TG 15:0_18:1_18:1

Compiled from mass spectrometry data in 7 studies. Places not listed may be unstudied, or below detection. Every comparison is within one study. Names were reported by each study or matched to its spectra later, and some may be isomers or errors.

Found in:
* blood plasma (Homo sapiens)  2 studies
* blood plasma (Mus musculus)  2 studies
* whole body (Haemonchus contortus)  1 study
* bone (Homo sapiens)  1 study
* heart (Mus musculus)  1 study
* perigonadal white adipose tissue (Mus musculus)  1 study

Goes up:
* Alport syndrome vs healthy control, in blood plasma of adult human donors: 1.7-fold (n=20)
* diabetic kidney disease vs healthy control, in blood plasma of adult human donors: 1.7-fold (n=15)

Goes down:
* swim training (4 weeks) vs non-swimming, in blood plasma of adult male FVB/N mice: 1.8-fold (n=6)
* adipocyte-specific ATGL knockout vs control, in perigonadal white adipose tissue of adult mice: 1.7-fold (n=4)